PG 34:2

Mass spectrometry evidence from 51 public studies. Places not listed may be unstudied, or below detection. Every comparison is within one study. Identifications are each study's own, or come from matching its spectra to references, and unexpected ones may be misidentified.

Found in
* liver (Mus musculus) — 5 studies
* blood plasma (Homo sapiens) — 4 studies
* retina (Mus musculus) — 3 studies
* sciatic nerve (Mus musculus) — 3 studies
* heart (Mus musculus) — 3 studies
* Huh-7 Lok cells (Homo sapiens) — 2 studies
* kidney (Mus musculus) — 2 studies
* blood plasma (Mus musculus) — 2 studies
* skeletal muscle (Mus musculus) — 2 studies
* eggs (Aedes albopictus) — 1 study
* seed (Arabidopsis thaliana) — 1 study
* leaf (Arabidopsis thaliana) — 1 study
* root (Arabidopsis thaliana) — 1 study
* head (Drosophila melanogaster) — 1 study
* MDA-MB-468 cells (Homo sapiens) — 1 study
* white adipose tissue (Homo sapiens) — 1 study
* Huh7 cells (Homo sapiens) — 1 study
* blood serum (Homo sapiens) — 1 study
* GSC 8-11 cells (Homo sapiens) — 1 study
* pancreatic cyst fluid (Homo sapiens) — 1 study
* skeletal muscle (Homo sapiens) — 1 study
* muscle (Homo sapiens) — 1 study
* liver (Homo sapiens) — 1 study
* BT-549 cells (Homo sapiens) — 1 study
* prostate (Homo sapiens) — 1 study
* hepatocytes (Homo sapiens) — 1 study
* umbilical cord blood plasma (Homo sapiens) — 1 study
* cord blood plasma (Homo sapiens) — 1 study
* brain organoids (Homo sapiens) — 1 study
* A375 cells (Homo sapiens) — 1 study
* Hep3B cells (Homo sapiens) — 1 study
* dorsal root ganglion (Mus musculus) — 1 study
* epididymal adipose tissue (Mus musculus) — 1 study
* cerebral cortex (Mus musculus) — 1 study
* RAW264.7 cells (Mus musculus) — 1 study
* entorhinal cortex (Mus musculus) — 1 study
* primary visual cortex (Mus musculus) — 1 study
* cortical neurons (Mus musculus) — 1 study
* activated B cells (Mus musculus) — 1 study
* CH12 cells (Mus musculus) — 1 study
* Neuro2A cells (Mus musculus) — 1 study
* distal colon (Rattus norvegicus) — 1 study
* colon (Rattus norvegicus) — 1 study
* intestinal neoplasm (Rattus norvegicus) — 1 study
* cultured cells (Sinorhizobium meliloti) — 1 study
* cultured cells (Streptococcus pyogenes) — 1 study
* cultured cells (Trypanosoma brucei brucei) — 1 study

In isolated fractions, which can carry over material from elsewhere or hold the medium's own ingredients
* RAW264.7 cells, dense microsomes (Mus musculus) — 1 study
* RAW264.7 cells, mitochondria (Mus musculus) — 1 study
* RAW264.7 cells, nucleus (Mus musculus) — 1 study
* RAW264.7 cells, plasma membrane (Mus musculus) — 1 study
* gastrocnemius muscle, mitochondria (Rattus norvegicus) — 1 study

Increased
* high cholesterol/high fat diet vs normal diet, both Ldlr knockout — thioglycollate-elicited peritoneal macrophages of male mice — 6.1-fold (n=9)
* Ldlr knockout vs wild type, both on high cholesterol/high fat diet — thioglycollate-elicited peritoneal macrophages of male mice — 3.5-fold (n=9)

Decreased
* ACSL1 siRNA vs non-targeting siRNA, both with vehicle — human BT-549 breast cancer cells — 1.6-fold (n=3)
* R403Q-MHC mutant vs control — hearts of mice — 1.5-fold (n=8)
* CHCHD10 S55L mutant vs wild type, both on control diet — heart of 75-day-old mice — 1.6-fold (n=8)
* high-fat diet vs control diet after lactation, control diet from mother and during lactation — liver of adult male C57BL/6JRcc mice — 2.2-fold (n=3)
* high-fat diet for offspring vs control diet, mothers on control diet — liver of adult male C57BL/6 mice — 1.7-fold (n=5)
* 370 µM homocysteine for 8 h vs 100 µM methionine at 0 h — human MDA-MB-468 breast cancer cells — 2-fold (n=3)
* 370 µM homocysteine for 24 h vs 100 µM methionine at 0 h — human MDA-MB-468 breast cancer cells — 5.7-fold (n=4)
* 370 µM homocysteine for 48 h vs 100 µM methionine at 0 h — human MDA-MB-468 breast cancer cells — 4.4-fold (n=4)
* 10 days after rotator cuff tear vs before tear — left supraspinatus muscle of rats — 1.9-fold (n=5)

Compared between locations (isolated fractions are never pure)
* cord blood vs first trimester maternal plasma — Homo sapiens — 1.9-fold lower (n=44)